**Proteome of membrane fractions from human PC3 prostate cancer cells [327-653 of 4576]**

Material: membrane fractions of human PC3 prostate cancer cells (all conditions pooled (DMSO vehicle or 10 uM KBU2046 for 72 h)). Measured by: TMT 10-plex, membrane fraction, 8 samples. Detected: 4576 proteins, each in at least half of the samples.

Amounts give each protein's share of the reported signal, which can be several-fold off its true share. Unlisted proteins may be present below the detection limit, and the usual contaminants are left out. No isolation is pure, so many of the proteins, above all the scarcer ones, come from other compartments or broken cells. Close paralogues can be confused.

Rank	Gene	Accession	Protein	Share (ppm)	Known location
327	RCN1	Q15293	Reticulocalbin-1	580	endoplasmic reticulum
328	RTCB	Q9Y3I0	RNA-splicing ligase RtcB homolog	580	nucleus and cytoplasm
329	PRP4K	Q13523	Serine/threonine-protein kinase PRP4 homolog	570	nucleus and chromosome
330	HSD17B10	Q99714	3-hydroxyacyl-CoA dehydrogenase type-2	570	mitochondrion
331	GCC2	Q8IWJ2	GRIP and coiled-coil domain-containing protein 2	560	cytoplasm and Golgi
332	SQOR	Q9Y6N5	Sulfide:quinone oxidoreductase, mitochondrial	560	mitochondrion
333	SEC63	Q9UGP8	Translocation protein SEC63 homolog	560	endoplasmic reticulum
334	EIF3B	P55884	Eukaryotic translation initiation factor 3 subunit B	560	cytoplasm and stress granule
335	PMPCA	Q10713	Mitochondrial-processing peptidase subunit alpha	560	mitochondrion
336	SIPA1L1	O43166	Signal-induced proliferation-associated 1-like protein 1	560	cytoplasm and cytoskeleton
337	TMX2	Q9Y320	Thioredoxin-related transmembrane protein 2	560	endoplasmic reticulum and mitochondrion
338	TMF1	P82094	TATA element modulatory factor	560	cytoplasm and nucleus
339	UPF1	Q92900	Regulator of nonsense transcripts 1	560	cytoplasm and p-body
340	HNRNPAB	Q99729	Heterogeneous nuclear ribonucleoprotein A/B	560	nucleus and cytoplasm
341	MTREX	P42285	Exosome RNA helicase MTR4	560	nucleus and nucleoplasm
342	TEX2	Q8IWB9	Testis-expressed protein 2	550	endoplasmic reticulum and nucleus
343	EFTUD2	Q15029	116 kDa U5 small nuclear ribonucleoprotein component	550	nucleus
344	P4HA2	O15460	Prolyl 4-hydroxylase subunit alpha-2	550	endoplasmic reticulum
345	SEC22B	O75396	Vesicle-trafficking protein SEC22b	550	endoplasmic reticulum and Golgi
346	CLPB	Q9H078	Mitochondrial disaggregase	550	mitochondrion
347	EIF3A	Q14152	Eukaryotic translation initiation factor 3 subunit A	550	cytoplasm
348	MDN1	Q9NU22	Midasin	550	nucleus and nucleolus
349	ANXA5	P08758	Annexin A5	550	
350	IGF2R	P11717	Cation-independent mannose-6-phosphate receptor	550	Golgi and endosome membrane
351	SSBP1	Q04837	Single-stranded DNA-binding protein, mitochondrial	550	mitochondrion
352	TKT	P29401	Transketolase	550	
353	RECQL	P46063	ATP-dependent DNA helicase Q1	550	nucleus
354	PSMD2	Q13200	26S proteasome non-ATPase regulatory subunit 2	550	
355	CTNNB1	P35222	Catenin beta-1	550	cytoplasm and nucleus
356	SGPL1	O95470	Sphingosine-1-phosphate lyase 1	540	endoplasmic reticulum
357	MCM4	P33991	DNA replication licensing factor MCM4	540	nucleus and chromosome
358	ME2	P23368	NAD-dependent malic enzyme, mitochondrial	540	mitochondrion
359	POLR1A	O95602	DNA-directed RNA polymerase I subunit RPA1	540	nucleus and nucleolus
360	WDR1	O75083	WD repeat-containing protein 1	540	cytoplasm and cytoskeleton
361	PKN2	Q16513	Serine/threonine-protein kinase N2	540	cytoplasm and nucleus
362	HSDL2	Q6YN16	Hydroxysteroid dehydrogenase-like protein 2	540	peroxisome and mitochondrion
363	GOLGA2	Q08379	Golgin subfamily A member 2	540	Golgi and endoplasmic reticulum
364	ITGA6	P23229	Integrin alpha-6	540	cell membrane
365	OS9	Q13438	Protein OS-9	540	endoplasmic reticulum
366	POGLUT3	Q7Z4H8	Protein O-glucosyltransferase 3	540	endoplasmic reticulum
367	GNL3	Q9BVP2	Guanine nucleotide-binding protein-like 3	540	nucleus and nucleolus
368	EHHADH	Q08426	Peroxisomal bifunctional enzyme	530	peroxisome
369	TAGLN2	P37802	Transgelin-2	530	
370	HNRNPF	P52597	Heterogeneous nuclear ribonucleoprotein F	530	nucleus and nucleoplasm
371	ACADM	P11310	Medium-chain specific acyl-CoA dehydrogenase, mitochondrial	530	mitochondrion
372	MRPS9	P82933	Small ribosomal subunit protein uS9m	530	mitochondrion
373	ACSL4	O60488	Long-chain-fatty-acid--CoA ligase 4	530	mitochondrion and peroxisome
374	RPS17	P08708	Small ribosomal subunit protein eS17	530	cytoplasm and nucleus
375	ETFB	P38117	Electron transfer flavoprotein subunit beta	530	mitochondrion
376	OSBP	P22059	Oxysterol-binding protein 1	530	cytoplasm and cytosol
377	PPIA	P62937	Peptidyl-prolyl cis-trans isomerase A	530	cytoplasm and secreted
378	AP2M1	Q96CW1	AP-2 complex subunit mu	520	cell membrane and membrane
379	UTP20	O75691	Small subunit processome component 20 homolog	520	nucleus and nucleolus
380	ACTR3	P61158	Actin-related protein 3	520	cytoplasm and cytoskeleton
381	MAN2A1	Q16706	Alpha-mannosidase 2	520	Golgi
382	RAB14	P61106	Ras-related protein Rab-14	520	recycling endosome and early endosome membrane
383	FUS	P35637	RNA-binding protein FUS	520	nucleus
384	DCTN1	Q14203	Dynactin subunit 1	520	cytoplasm and cytoskeleton
385	IDH3A	P50213	Isocitrate dehydrogenase [NAD] subunit alpha, mitochondrial	520	mitochondrion
386	SSRP1	Q08945	FACT complex subunit SSRP1	520	nucleus and nucleolus
387	NUP107	P57740	Nuclear pore complex protein Nup107	520	nucleus and nuclear pore complex
388	UQCRC2	P22695	Cytochrome b-c1 complex subunit 2, mitochondrial	520	mitochondrion
389	CPT1A	P50416	Carnitine O-palmitoyltransferase 1, liver isoform	520	mitochondrion
390	ALDH1B1	P30837	Aldehyde dehydrogenase X, mitochondrial	510	mitochondrion
391	LMAN2	Q12907	Vesicular integral-membrane protein VIP36	510	endoplasmic reticulum and Golgi
392	ILF2	Q12905	Interleukin enhancer-binding factor 2	510	nucleus and nucleolus
393	DSP	P15924	Desmoplakin	510	cell junction and desmosome
394	SRPRB	Q9Y5M8	Signal recognition particle receptor subunit beta	510	endoplasmic reticulum
395	RPL6	Q02878	Large ribosomal subunit protein eL6	510	cytoplasm and cytosol
396	CLPX	O76031	ATP-dependent clpX-like chaperone, mitochondrial	510	mitochondrion
397	UQCRFS1	P47985	Cytochrome b-c1 complex subunit Rieske, mitochondrial	510	mitochondrion
398	HSPH1	Q92598	Heat shock protein 105 kDa	510	cytoplasm
399	AK2	P54819	Adenylate kinase 2, mitochondrial	510	mitochondrion
400	ABCE1	P61221	ATP-binding cassette sub-family E member 1	510	cytoplasm and mitochondrion
401	TRMT10C	Q7L0Y3	tRNA methyltransferase 10 homolog C	510	mitochondrion
402	CDH2	P19022	Cadherin-2	510	cell membrane and sarcolemma
403	MTHFD1L	Q6UB35	Monofunctional C1-tetrahydrofolate synthase, mitochondrial	510	mitochondrion
404	PALM2AKAP2	Q9Y2D5	PALM2-AKAP2 fusion protein	510	apical cell membrane
405	LMNB1	P20700	Lamin-B1	510	nucleus
406	RBM25	P49756	RNA-binding protein 25	500	nucleus and cytoplasm
407	PPA2	Q9H2U2	Inorganic pyrophosphatase 2, mitochondrial	500	mitochondrion
408	RPL7	P18124	Large ribosomal subunit protein uL30	500	cytoplasm
409	SUPT16H	Q9Y5B9	FACT complex subunit SPT16	500	nucleus and chromosome
410	FASN	P49327	Fatty acid synthase	500	cytoplasm and melanosome
411	ITSN2	Q9NZM3	Intersectin-2	500	cytoplasm
412	DAP3	P51398	Small ribosomal subunit protein mS29	500	mitochondrion
413	TSFM	P43897	Elongation factor Ts, mitochondrial	500	mitochondrion
414	SYMPK	Q92797	Symplekin	500	cytoplasm and cytoskeleton
415	NUP153	P49790	Nuclear pore complex protein Nup153	500	nucleus and nuclear pore complex
416	LRPAP1	P30533	Alpha-2-macroglobulin receptor-associated protein	500	rough endoplasmic reticulum lumen and endoplasmic reticulum
417	SF3B3	Q15393	Splicing factor 3B subunit 3	500	nucleus
418	DLST	P36957	Dihydrolipoyllysine-residue succinyltransferase component of 2-oxoglutarate dehydrogenase complex, mitochondrial	500	mitochondrion and nucleus
419	DNAJB11	Q9UBS4	DnaJ homolog subfamily B member 11	500	endoplasmic reticulum
420	ACSL3	O95573	Fatty acid CoA ligase Acsl3	500	mitochondrion and peroxisome
421	PLS3	P13797	Plastin-3	500	cytoplasm
422	ECH1	Q13011	Delta(3,5)-Delta(2,4)-dienoyl-CoA isomerase, mitochondrial	500	mitochondrion and peroxisome
423	TMPO	P42167	Lamina-associated polypeptide 2, isoforms beta/gamma	500	nucleus and cytoplasm
424	STT3B	Q8TCJ2	Dolichyl-diphosphooligosaccharide--protein glycosyltransferase subunit STT3B	500	endoplasmic reticulum
425	HSD17B12	Q53GQ0	Very-long-chain 3-oxoacyl-CoA reductase	490	endoplasmic reticulum
426	ITPR1	Q14643	Inositol 1,4,5-trisphosphate-gated calcium channel ITPR1	490	endoplasmic reticulum and cytoplasmic vesicle
427	PPIF	P30405	Peptidyl-prolyl cis-trans isomerase F, mitochondrial	490	mitochondrion
428	NUP214	P35658	Nuclear pore complex protein Nup214	490	nucleus and nuclear pore complex
429	DST	Q03001	Dystonin	490	cytoplasm and cytoskeleton
430	NOP2	P46087	28S rRNA (cytosine(4447)-C(5))-methyltransferase	490	nucleus and nucleolus
431	TCERG1	O14776	Transcription elongation regulator 1	490	nucleus
432	HEATR1	Q9H583	HEAT repeat-containing protein 1	490	nucleus and nucleolus
433	SF3B2	Q13435	Splicing factor 3B subunit 2	490	nucleus
434	GATD3B	A0A0B4J2D5	Glutamine amidotransferase-like class 1 domain-containing protein 3B, mitochondrial	490	
435	MYDGF	Q969H8	Myeloid-derived growth factor	490	secreted and endoplasmic reticulum
436	PLIN2	Q99541	Perilipin-2	490	membrane and lipid droplet
437	MRPS15	P82914	Small ribosomal subunit protein uS15m	490	mitochondrion
438	RPL7A	P62424	Large ribosomal subunit protein eL8	490	cytoplasm
439	U2SURP	O15042	U2 snRNP-associated SURP motif-containing protein	480	nucleus
440	MIPEP	Q99797	Mitochondrial intermediate peptidase	480	mitochondrion
441	RDX	P35241	Radixin	480	cell membrane and cytoplasm
442	GTPBP10	A4D1E9	GTP-binding protein 10	480	nucleus and nucleolus
443	EPHX1	P07099	Epoxide hydrolase 1	480	microsome membrane and endoplasmic reticulum
444	RPS11	P62280	Small ribosomal subunit protein uS17	480	cytoplasm and nucleus
445	PTPN1	P18031	Tyrosine-protein phosphatase non-receptor type 1	480	endoplasmic reticulum
446	DLG5	Q8TDM6	Disks large homolog 5	480	cell junction and cell membrane
447	WDR3	Q9UNX4	WD repeat-containing protein 3	470	nucleus and nucleolus
448	LIMA1	Q9UHB6	LIM domain and actin-binding protein 1	470	cytoplasm and cell junction
449	ECI2	O75521	Enoyl-CoA delta isomerase 2	470	mitochondrion and peroxisome
450	PCBP1	Q15365	Poly(rC)-binding protein 1	470	nucleus and cytoplasm
451	RPS25	P62851	Small ribosomal subunit protein eS25	470	cytoplasm
452	HACD3	Q9P035	Very-long-chain (3R)-3-hydroxyacyl-CoA dehydratase 3	470	endoplasmic reticulum
453	FASTKD5	Q7L8L6	FAST kinase domain-containing protein 5, mitochondrial	470	mitochondrion
454	MRPS5	P82675	Small ribosomal subunit protein uS5m	470	mitochondrion
455	MCM6	Q14566	DNA replication licensing factor MCM6	470	nucleus and chromosome
456	SAMM50	Q9Y512	Sorting and assembly machinery component 50 homolog	470	mitochondrion and cytoplasm
457	SRP72	O76094	Signal recognition particle subunit SRP72	470	cytoplasm and endoplasmic reticulum
458	EHD4	Q9H223	EH domain-containing protein 4	470	early endosome membrane and recycling endosome membrane
459	GRPEL1	Q9HAV7	GrpE protein homolog 1, mitochondrial	470	mitochondrion
460	MYH10	P35580	Myosin-10	470	cell projection and lamellipodium
461	ZW10	O43264	Centromere/kinetochore protein zw10 homolog	460	cytoplasm and endoplasmic reticulum
462	CDC42BPB	Q9Y5S2	Serine/threonine-protein kinase MRCK beta	460	cytoplasm and cell membrane
463	CNOT1	A5YKK6	CCR4-NOT transcription complex subunit 1	460	cytoplasm and p-body
464	GARS1	P41250	Glycine--tRNA ligase	460	cytoplasm and cell projection
465	ATL2	Q8NHH9	Atlastin-2	460	endoplasmic reticulum
466	MAP1B	P46821	Microtubule-associated protein 1B	460	cytoplasm and cytoskeleton
467	SRRM2	Q9UQ35	Serine/arginine repetitive matrix protein 2	460	nucleus
468	SRP68	Q9UHB9	Signal recognition particle subunit SRP68	460	cytoplasm and nucleus
469	HERC2	O95714	E3 ubiquitin-protein ligase HERC2	460	cytoplasm and cytoskeleton
470	NDUFS2	O75306	NADH dehydrogenase [ubiquinone] iron-sulfur protein 2, mitochondrial	460	mitochondrion
471	PRDX6	P30041	Peroxiredoxin-6	460	cytoplasm and lysosome
472	NT5DC3	Q86UY8	5'-nucleotidase domain-containing protein 3	460	
473	HNRNPUL2	Q1KMD3	Heterogeneous nuclear ribonucleoprotein U-like protein 2	460	nucleus
474	ANXA11	P50995	Annexin A11	460	cytoplasm and melanosome
475	AP2A2	O94973	AP-2 complex subunit alpha-2	460	cell membrane and membrane
476	AQR	O60306	RNA helicase aquarius	460	nucleus and nucleoplasm
477	LDHB	P07195	L-lactate dehydrogenase B chain	460	cytoplasm and mitochondrion
478	PRDX3	P30048	Thioredoxin-dependent peroxide reductase, mitochondrial	460	mitochondrion and cytoplasm
479	ALDH3A2	P51648	Aldehyde dehydrogenase family 3 member A2	460	microsome membrane and endoplasmic reticulum
480	IARS1	P41252	Isoleucine--tRNA ligase, cytoplasmic	460	cytoplasm and cytosol
481	COPB2	P35606	Coatomer subunit beta'	450	cytoplasm and cytosol
482	ERAP1	Q9NZ08	Endoplasmic reticulum aminopeptidase 1	450	endoplasmic reticulum
483	SMC2	O95347	Structural maintenance of chromosomes protein 2	450	nucleus and cytoplasm
484	XPO5	Q9HAV4	Exportin-5	450	nucleus and cytoplasm
485	HNRNPC	P07910	Heterogeneous nuclear ribonucleoproteins C1/C2	450	nucleus
486	CSDE1	O75534	Cold shock domain-containing protein E1	450	cytoplasm and stress granule
487	TMED2	Q15363	Transmembrane emp24 domain-containing protein 2	450	cytoplasmic vesicle membrane and cytoplasmic vesicle
488	SLC25A24	Q6NUK1	Mitochondrial adenyl nucleotide antiporter SLC25A24	450	mitochondrion
489	SCFD1	Q8WVM8	Sec1 family domain-containing protein 1	450	cytoplasm and endoplasmic reticulum
490	MYBBP1A	Q9BQG0	Myb-binding protein 1A	450	cytoplasm and nucleus
491	COX5A	P20674	Cytochrome c oxidase subunit 5A, mitochondrial	450	mitochondrion
492	ZMPSTE24	O75844	CAAX prenyl protease 1 homolog	450	endoplasmic reticulum and nucleus
493	PSMC5	P62195	26S proteasome regulatory subunit 8	450	cytoplasm and nucleus
494	ACAD9	Q9H845	Complex I assembly factor ACAD9, mitochondrial	450	mitochondrion
495	ALDH4A1	P30038	Delta-1-pyrroline-5-carboxylate dehydrogenase, mitochondrial	450	mitochondrion
496	VPS13A	Q96RL7	Intermembrane lipid transfer protein VPS13A	450	mitochondrion and endoplasmic reticulum
497	LSS	P48449	Lanosterol synthase	450	endoplasmic reticulum
498	RPS3A	P61247	Small ribosomal subunit protein eS1	440	cytoplasm and nucleus
499	DNAJA3	Q96EY1	DnaJ homolog subfamily A member 3, mitochondrial	440	mitochondrion and cytoplasm
500	MTA2	O94776	Metastasis-associated protein MTA2	440	nucleus
501	AK4	P27144	Adenylate kinase 4, mitochondrial	440	mitochondrion
502	ERBIN	Q96RT1	Erbin	440	cell junction and hemidesmosome
503	SEC23B	Q15437	Protein transport protein Sec23B	440	cytoplasmic vesicle and copii-coated vesicle membrane
504	TMEM214	Q6NUQ4	Transmembrane protein 214	440	endoplasmic reticulum
505	TUBA1A	Q71U36	Tubulin alpha-1A chain	440	cytoplasm and cytoskeleton
506	TECR	Q9NZ01	Very-long-chain enoyl-CoA reductase	440	endoplasmic reticulum
507	RPA1	P27694	Replication protein A 70 kDa DNA-binding subunit	440	nucleus and pml body
508	THBS1	P07996	Thrombospondin-1	440	secreted and cell surface
509	PPP2R1A	P30153	Serine/threonine-protein phosphatase 2A 65 kDa regulatory subunit A alpha isoform	440	cytoplasm and nucleus
510	CDKAL1	Q5VV42	Threonylcarbamoyladenosine tRNA methylthiotransferase	440	endoplasmic reticulum
511	THRAP3	Q9Y2W1	Thyroid hormone receptor-associated protein 3	440	nucleus and nucleoplasm
512	CROT	Q9UKG9	Peroxisomal carnitine O-octanoyltransferase	440	peroxisome
513	FERMT2	Q96AC1	Fermitin family homolog 2	440	cytoplasm and cell cortex
514	PUF60	Q9UHX1	Poly(U)-binding-splicing factor PUF60	440	nucleus
515	TP53BP1	Q12888	TP53-binding protein 1	430	nucleus and chromosome
516	ERGIC1	Q969X5	Endoplasmic reticulum-Golgi intermediate compartment protein 1	430	endoplasmic reticulum and Golgi
517	EIF2S3	P41091	Eukaryotic translation initiation factor 2 subunit 3	430	cytoplasm and cytosol
518	EIF2S1	P05198	Eukaryotic translation initiation factor 2 subunit 1	430	cytoplasm and stress granule
519	POLRMT	O00411	DNA-directed RNA polymerase, mitochondrial	430	mitochondrion
520	AGR2	O95994	Anterior gradient protein 2 homolog	430	secreted and endoplasmic reticulum
521	COLGALT1	Q8NBJ5	Procollagen galactosyltransferase 1	430	endoplasmic reticulum
522	PCM1	Q15154	Pericentriolar material 1 protein	430	cytoplasm and cytoskeleton
523	GOLGA3	Q08378	Golgin subfamily A member 3	430	cytoplasm and Golgi
524	LAMB3	Q13751	Laminin subunit beta-3	430	secreted and extracellular space
525	SERBP1	Q8NC51	SERPINE1 mRNA-binding protein 1	430	cytoplasm and nucleus
526	ALDH6A1	Q02252	Methylmalonate-semialdehyde/malonate-semialdehyde dehydrogenase [acylating], mitochondrial	430	mitochondrion
527	WFS1	O76024	Wolframin	430	endoplasmic reticulum and cytoplasmic vesicle
528	SFXN1	Q9H9B4	Sideroflexin-1	430	mitochondrion
529	HEXB	P07686	Beta-hexosaminidase subunit beta	430	lysosome and cytoplasmic vesicle
530	STT3A	P46977	Dolichyl-diphosphooligosaccharide--protein glycosyltransferase subunit STT3A	430	endoplasmic reticulum
531	HK2	P52789	Hexokinase-2	430	mitochondrion and cytoplasm
532	PGK1	P00558	Phosphoglycerate kinase 1	420	cytoplasm and cytosol
533	HNRNPDL	O14979	Heterogeneous nuclear ribonucleoprotein D-like	420	nucleus and cytoplasm
534	WDHD1	O75717	WD repeat and HMG-box DNA-binding protein 1	420	nucleus and nucleoplasm
535	UBA1	P22314	Ubiquitin-like modifier-activating enzyme 1	420	cytoplasm and mitochondrion
536	EEF1G	P26641	Elongation factor 1-gamma	420	
537	DDX39B	Q13838	Spliceosome RNA helicase DDX39B	420	nucleus and cytoplasm
538	GRSF1	Q12849	G-rich sequence factor 1	420	mitochondrion and cytoplasm
539	MCM5	P33992	DNA replication licensing factor MCM5	420	nucleus and chromosome
540	VAMP7	P51809	Vesicle-associated membrane protein 7	420	cytoplasmic vesicle and secretory vesicle membrane
541	NUP188	Q5SRE5	Nucleoporin NUP188	420	nucleus and nuclear pore complex
542	GBA1	P04062	Lysosomal acid glucosylceramidase	420	lysosome
543	SRSF1	Q07955	Serine/arginine-rich splicing factor 1	420	cytoplasm and nucleus
544	NDUFAB1	O14561	Acyl carrier protein, mitochondrial	420	mitochondrion
545	MFF	Q9GZY8	Mitochondrial fission factor	420	mitochondrion and peroxisome
546	IVD	P26440	Isovaleryl-CoA dehydrogenase, mitochondrial	420	mitochondrion
547	STX5	Q13190	Syntaxin-5	420	endoplasmic reticulum and Golgi
548	TARS2	Q9BW92	Threonine--tRNA ligase, mitochondrial	420	mitochondrion
549	EIF4A3	P38919	Eukaryotic initiation factor 4A-III	420	nucleus and cytoplasm
550	CD109	Q6YHK3	CD109 antigen	420	cell membrane
551	FAF2	Q96CS3	FAS-associated factor 2	420	cytoplasm and lipid droplet
552	NUP85	Q9BW27	Nuclear pore complex protein Nup85	420	nucleus and nuclear pore complex
553	RPL34	P49207	Large ribosomal subunit protein eL34	420	cytoplasm and cytosol
554	PSMA7	O14818	Proteasome subunit alpha type-7	420	cytoplasm and nucleus
555	PSMD1	Q99460	26S proteasome non-ATPase regulatory subunit 1	420	
556	GAPDH	P04406	Glyceraldehyde-3-phosphate dehydrogenase	410	cytoplasm and cytosol
557	ITGB4	P16144	Integrin beta-4	410	cell membrane and cell junction
558	KHDRBS1	Q07666	KH domain-containing, RNA-binding, signal transduction-associated protein 1	410	nucleus and cytoplasm
559	DDX6	P26196	Probable ATP-dependent RNA helicase DDX6	410	cytoplasm and p-body
560	HACL1	Q9UJ83	2-hydroxyacyl-CoA lyase 1	410	peroxisome
561	FKBP9	O95302	Peptidyl-prolyl cis-trans isomerase FKBP9	410	endoplasmic reticulum
562	RPL10A	P62906	Large ribosomal subunit protein uL1	410	cytoplasm
563	LNPK	Q9C0E8	Endoplasmic reticulum junction formation protein lunapark	410	endoplasmic reticulum
564	GPRIN1	Q7Z2K8	G protein-regulated inducer of neurite outgrowth 1	410	cell membrane and cell projection
565	SLC25A13	Q9UJS0	Electrogenic aspartate/glutamate antiporter SLC25A13, mitochondrial	410	mitochondrion
566	ZC3HAV1	Q7Z2W4	Zinc finger CCCH-type antiviral protein 1	410	cytoplasm and nucleus
567	RCN2	Q14257	Reticulocalbin-2	410	endoplasmic reticulum
568	CLPTM1	O96005	Putative lipid scramblase CLPTM1	410	membrane
569	ACAA1	P09110	3-ketoacyl-CoA thiolase, peroxisomal	410	peroxisome
570	BZW1	Q7L1Q6	eIF5-mimic protein 2	410	
571	RPL14	P50914	Large ribosomal subunit protein eL14	410	cytoplasm
572	RPS27A	P62979	Ubiquitin-ribosomal protein eS31 fusion protein	410	cytoplasm and nucleus
573	COL6A2	P12110	Collagen alpha-2(VI) chain	410	secreted and extracellular space
574	RALB	P11234	Ras-related protein Ral-B	410	cell membrane and midbody
575	SEC23A	Q15436	Protein transport protein Sec23A	410	cytoplasmic vesicle and copii-coated vesicle membrane
576	LRP1	Q07954	Prolow-density lipoprotein receptor-related protein 1	410	cell membrane and membrane
577	ACOT2	P49753	Acyl-coenzyme A thioesterase 2, mitochondrial	410	mitochondrion
578	MRPS2	Q9Y399	Small ribosomal subunit protein uS2m	410	mitochondrion
579	WDR36	Q8NI36	WD repeat-containing protein 36	400	nucleus and nucleolus
580	STIP1	P31948	Stress-induced-phosphoprotein 1	400	cytoplasm and nucleus
581	TIMM23	O14925	Mitochondrial import inner membrane translocase subunit Tim23	400	mitochondrion
582	SPTLC2	O15270	Serine palmitoyltransferase 2	400	endoplasmic reticulum
583	DHRS7	Q9Y394	Dehydrogenase/reductase SDR family member 7	400	endoplasmic reticulum
584	PSMC2	P35998	26S proteasome regulatory subunit 7	400	cytoplasm
585	CCAR1	Q8IX12	Cell division cycle and apoptosis regulator protein 1	400	cytoplasm and perinuclear region
586	LNPEP	Q9UIQ6	Leucyl-cystinyl aminopeptidase	400	cell membrane and secreted
587	HNRNPA3	P51991	Heterogeneous nuclear ribonucleoprotein A3	400	nucleus
588	API5	Q9BZZ5	Apoptosis inhibitor 5	400	nucleus and cytoplasm
589	FASTKD2	Q9NYY8	FAST kinase domain-containing protein 2, mitochondrial	400	mitochondrion
590	PI4K2A	Q9BTU6	Phosphatidylinositol 4-kinase type 2-alpha	400	Golgi and membrane raft
591	TMEM43	Q9BTV4	Transmembrane protein 43	400	endoplasmic reticulum and nucleus
592	DHCR24	Q15392	Delta(24)-sterol reductase	400	endoplasmic reticulum and Golgi
593	SMC4	Q9NTJ3	Structural maintenance of chromosomes protein 4	400	nucleus and cytoplasm
594	MRPL44	Q9H9J2	Large ribosomal subunit protein mL44	400	mitochondrion
595	PCNA	P12004	Proliferating cell nuclear antigen	400	nucleus
596	YME1L1	Q96TA2	ATP-dependent zinc metalloprotease YME1L1	400	mitochondrion
597	CPT2	P23786	Carnitine O-palmitoyltransferase 2, mitochondrial	400	mitochondrion
598	MRPL19	P49406	Large ribosomal subunit protein bL19m	390	mitochondrion
599	ALDOA	P04075	Fructose-bisphosphate aldolase A	390	cytoplasm and myofibril
600	EEF1D	P29692	Elongation factor 1-delta	390	nucleus
601	RPL23	P62829	Large ribosomal subunit protein uL14	390	cytoplasm
602	ARL8B	Q9NVJ2	ADP-ribosylation factor-like protein 8B	390	late endosome membrane and lysosome
603	GOLGA1	Q92805	Golgin subfamily A member 1	390	Golgi and cytoplasmic vesicle
604	FLOT1	O75955	Flotillin-1	390	cell membrane and endosome
605	RBM39	Q14498	RNA-binding protein 39	390	nucleus
606	FKBP10	Q96AY3	Peptidyl-prolyl cis-trans isomerase FKBP10	390	endoplasmic reticulum
607	MATR3	P43243	Matrin-3	390	nucleus
608	RPL26	P61254	Large ribosomal subunit protein uL24	390	cytoplasm
609	COX4I1	P13073	Cytochrome c oxidase subunit 4 isoform 1, mitochondrial	390	mitochondrion
610	SFPQ	P23246	Splicing factor, proline- and glutamine-rich	390	nucleus and cytoplasm
611	U2AF2	P26368	Splicing factor U2AF 65 kDa subunit	390	nucleus
612	RAB1A	P62820	Ras-related protein Rab-1A	390	Golgi and endoplasmic reticulum
613	PCYOX1	Q9UHG3	Prenylcysteine oxidase 1	390	lysosome
614	NT5DC2	Q9H857	5'-nucleotidase domain-containing protein 2	390	cytoplasm
615	MRPL37	Q9BZE1	Large ribosomal subunit protein mL37	390	mitochondrion
616	EPS15L1	Q9UBC2	Epidermal growth factor receptor substrate 15-like 1	390	cell membrane and nucleus
617	PSMC4	P43686	26S proteasome regulatory subunit 6B	390	cytoplasm and nucleus
618	ESYT2	A0FGR8	Extended synaptotagmin-2	390	cell membrane and endoplasmic reticulum
619	ALYREF	Q86V81	THO complex subunit 4	390	nucleus and cytoplasm
620	RDH11	Q8TC12	Retinol dehydrogenase 11	390	endoplasmic reticulum
621	VAPB	O95292	Vesicle-associated membrane protein-associated protein B/C	390	endoplasmic reticulum
622	MICAL2	O94851	[F-actin]-monooxygenase MICAL2	390	nucleus and cytoplasm
623	CYC1	P08574	Cytochrome c1, heme protein, mitochondrial	390	mitochondrion
624	EXD2	Q9NVH0	Exonuclease 3'-5' domain-containing protein 2	380	mitochondrion and nucleus
625	DBT	P11182	Lipoamide acyltransferase component of branched-chain alpha-keto acid dehydrogenase complex, mitochondrial	380	mitochondrion
626	CUL1	Q13616	Cullin-1	380	
627	ACIN1	Q9UKV3	Apoptotic chromatin condensation inducer in the nucleus	380	nucleus and nucleoplasm
628	HM13	Q8TCT9	Signal peptide peptidase	380	endoplasmic reticulum and membrane
629	SLMAP	Q14BN4	Sarcolemmal membrane-associated protein	380	cell membrane and sarcolemma
630	RPS19	P39019	Small ribosomal subunit protein eS19	380	cytoplasm and nucleus
631	THOC2	Q8NI27	THO complex subunit 2	380	nucleus and cytoplasm
632	MTOR	P42345	Serine/threonine-protein kinase mTOR	380	lysosome and endoplasmic reticulum
633	MET	P08581	Hepatocyte growth factor receptor	380	membrane and secreted
634	GTF2I	P78347	General transcription factor II-I	380	cytoplasm and nucleus
635	PTBP1	P26599	Polypyrimidine tract-binding protein 1	380	nucleus
636	TPD52L2	O43399	Tumor protein D54	380	
637	ERP44	Q9BS26	Endoplasmic reticulum resident protein 44	380	endoplasmic reticulum
638	TOMM34	Q15785	Mitochondrial import receptor subunit TOM34	380	cytoplasm and mitochondrion
639	MIA2	Q96PC5	Melanoma inhibitory activity protein 2	380	endoplasmic reticulum
640	EIF3H	O15372	Eukaryotic translation initiation factor 3 subunit H	380	cytoplasm
641	HNRNPA1	P09651	Heterogeneous nuclear ribonucleoprotein A1	380	nucleus and cytoplasm
642	STOML2	Q9UJZ1	Stomatin-like protein 2, mitochondrial	380	cell membrane and mitochondrion
643	SRRT	Q9BXP5	Serrate RNA effector molecule homolog	380	nucleus and nucleoplasm
644	EEF1A2	Q05639	Elongation factor 1-alpha 2	380	endoplasmic reticulum
645	SEC61A1	P61619	Protein transport protein Sec61 subunit alpha isoform 1	370	endoplasmic reticulum
646	SEL1L	Q9UBV2	Protein sel-1 homolog 1	370	endoplasmic reticulum
647	LARS1	Q9P2J5	Leucine--tRNA ligase, cytoplasmic	370	cytoplasm
648	PTCD3	Q96EY7	Small ribosomal subunit protein mS39	370	mitochondrion
649	CD44	P16070	CD44 antigen	370	cell membrane and cell projection
650	NSDHL	Q15738	Sterol-4-alpha-carboxylate 3-dehydrogenase, decarboxylating	370	endoplasmic reticulum and lipid droplet
651	HDHD5	Q9BXW7	Haloacid dehalogenase-like hydrolase domain-containing 5	370	
652	LRRC8A	Q8IWT6	Volume-regulated anion channel subunit LRRC8A	370	cell membrane and lysosome
653	HDGF	P51858	Hepatoma-derived growth factor	370	nucleus and cytoplasm